## HILIC positive-mode polar metabolites in EDTA plasma of adult women

A 10 µL aliquot of EDTA plasma from adult women in a pregnancy-related cohort was extracted with water and acetonitrile and profiled by untargeted hydrophilic-interaction LC-MS in positive ion mode. HILIC retains polar compounds such as amino acids, acylcarnitines, nucleosides and small amines.

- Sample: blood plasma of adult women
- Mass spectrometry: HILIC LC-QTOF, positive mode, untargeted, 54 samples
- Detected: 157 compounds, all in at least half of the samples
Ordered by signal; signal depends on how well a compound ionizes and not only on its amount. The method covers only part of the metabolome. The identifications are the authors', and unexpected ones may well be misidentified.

1. Proline
2. Glutamine
3. Carnitine
4. Betaine or Valine or Norvaline
5. LPC 16:0
6. Choline
7. Hypoxanthine
8. Creatinine
9. Histidine
10. Leucine or Norleucine
11. Alanine
12. Sarcosine
13. PC O-16:0/2:0
14. Tyrosine
15. O-Acetylcarnitine
16. Creatine
17. Isoleucine
18. Glutamic acid
19. Tryptophan
20. Phenylalanine
21. Lysine
22. Citrulline
23. Ornithine
24. CAR 8:0
25. Arginine
26. Asparagine
27. Allothreonine or Threonine or Homoserine
28. Inosine
29. Cholesterol
30. PC O-16:0/20:5
31. Prolylglycine
32. Deoxycarnitine
33. Methionine
34. PC O-16:0/22:6
35. Dimethylglycine
36. Uric acid
37. 2-Aminoisobutyric acid or Gamma-aminobutyric acid
38. CAR 16:0
39. Phenylacetylglutamine
40. 1-Methylhistidine
41. CAR 12:0
42. Taurine
43. Pipecolic acid
44. trans-4-Hydroxyproline | detected in 38 of 54
45. Guanidoacetic acid
46. Glycochenodeoxycholic acid
47. PC O-16:0/20:4
48. Cystine
49. 5-Aminolevulinic acid | detected in 50 of 54
50. 1-Aminocyclopropanecarboxylic acid
51. Kynurenine
52. Biliverdin
53. Theobromine or Theophylline or Paraxanthine
54. cis-4-Hydroxyproline | detected in 39 of 54
55. Trigonelline
56. 2-Aminothiazoline-4-carboxylic acid
57. 1-Methylnicotinamide
58. Pyroglutamic acid
59. Asymmetric dimethylarginine
60. N-Acetylasparagine
61. Glycocholic acid
62. 1-Methyladenosine
63. LPA 18:1 | detected in 52 of 54
64. Nicotinamide
65. N6,N6,N6-Trimethyllysine
66. Xanthine
67. Aminoadipic acid
68. Glutarylcarnitine | detected in 50 of 54
69. Adenine
70. Caffeine | detected in 49 of 54
71. Hydroxybenzaldehyde
72. Phosphoethanolamine
73. Glycine
74. Kynurenic acid
75. Glucuronolactone
76. Octopamine
77. N-Acetylputrescine
78. Guanidinosuccinic acid
79. 4-Pyridoxic acid | detected in 48 of 54
80. Pantothenic acid
81. DOPA | detected in 53 of 54
82. Histidinol
83. N-Acetylproline
84. Taurodeoxycholic acid | detected in 53 of 54
85. Phenylglycine | detected in 53 of 54
86. PAF C-18 or Butanoyl-PAF
87. 4-Acetamidobutanoic acid
88. Hypotaurine
89. Normetanephrine | detected in 50 of 54
90. Cortisol
91. Xanthurenic acid
92. Palmitoylethanolamide
93. N-alpha-Acetyllysine | detected in 36 of 54
94. Guanosine | detected in 51 of 54
95. Trimethylamine
96. Cysteinesulfinic acid
97. Phosphocreatine
98. Succinic acid | detected in 53 of 54
99. Cortisone
100. N-Acetylleucine
101. Malic acid
102. POVPC
103. MG 20:4 | detected in 53 of 54
104. N-Acetylalanine
105. 5-Hydroxylysine | detected in 42 of 54
106. Hippuric acid
107. Dodecanedioic acid | detected in 30 of 54
108. Cysteinylglycine | detected in 46 of 54
109. Allantoin
110. Heptylparaben
111. Cytosine
112. Cysteine
113. Glucosamine
114. Riboflavin | detected in 53 of 54
115. Acetaminophen | detected in 51 of 54
116. N-Acetylserine
117. Galactosamine or Mannosamine
118. Monobutyl phthalate | detected in 48 of 54
119. Mono(2-ethyl-5-carboxypentyl) phthalate
120. N-Acetylhexosamine | detected in 48 of 54
121. Deoxyinosine
122. Anserine
123. Sorbic acid | detected in 51 of 54
124. N-Acetylglycine | detected in 37 of 54
125. Citric acid | detected in 48 of 54
126. N-Acetyl-S-(4-hydroxy-2-buten-1-yl)cysteine or N-Acetyl-S-(2-hydroxy-3-butenyl)cysteine | detected in 42 of 54
127. 4-Hydroxybenzophenone
128. Glutathione | detected in 51 of 54
129. N-Acetylglutamic acid | detected in 38 of 54
130. Hydroxykynurenine
131. N-Methylglutamic acid | detected in 40 of 54
132. Cystathionine | detected in 38 of 54
133. 2-Hydroxypyridine
134. O-Succinylhomoserine | detected in 53 of 54
135. 3-Hydroxyanthranilic acid | detected in 36 of 54
136. Methylthioadenosine | detected in 48 of 54
137. Deoxyadenosine | detected in 48 of 54
138. Mevalolactone
139. CMP | detected in 39 of 54
140. O-Acetylserine | detected in 52 of 54
141. Indole-3-acetic acid | detected in 46 of 54
142. 4-Aminobenzoic acid or Anthranilic acid or Methylpicolinate | detected in 52 of 54
143. Biopterin | detected in 37 of 54
144. N-Acetylmethionine | detected in 39 of 54
145. 2-Phosphoglyceric acid | detected in 47 of 54
146. S-Hexylglutathione
147. Monoisodecyl phthalate
148. AICAR | detected in 29 of 54
149. 5'-Deoxyadenosine | detected in 49 of 54
150. 4-Hydroxyphenylglycine | detected in 31 of 54
151. Dihydrouracil | detected in 27 of 54
152. 5-Hydroxytryptophan | detected in 27 of 54
153. Lumichrome | detected in 37 of 54
154. Xanthosine | detected in 51 of 54
155. Ophthalmic acid | detected in 29 of 54
156. Nicotinamide mononucleotide
157. N-Formylmethionine | detected in 48 of 54

Free amino acids (proline, glutamine, histidine, leucine, alanine), carnitine and choline dominate, as expected for circulating polar metabolites. Creatinine is also prominent, the urea-cycle intermediates citrulline and ornithine are detected, and acetaminophen is detected as a medication marker.